**hnrnph1, Heterogeneous nuclear ribonucleoprotein H isoform X1, Danio rerio [A0A0R4IZE3]**

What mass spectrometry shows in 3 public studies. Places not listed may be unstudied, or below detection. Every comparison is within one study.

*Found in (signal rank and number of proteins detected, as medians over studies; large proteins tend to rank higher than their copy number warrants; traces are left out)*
  ventricle; #3100 of 5000 (1 study)
  atrium; #3200 of 5300 (1 study)
  PAC2 cells; #4000 of 6400 (1 study)
  larval trunk; #3800 of 5700 (1 study)

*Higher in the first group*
  zebrafish PAC2 embryonic cell line cultured cells; day 28 (late stationary phase) vs day 4 (early exponential phase): 2.5× (n=3)
  zebrafish PAC2 embryonic cell line cultured cells; day 18 (early stationary phase) vs day 7 (mid-exponential phase): 2.6× (n=3)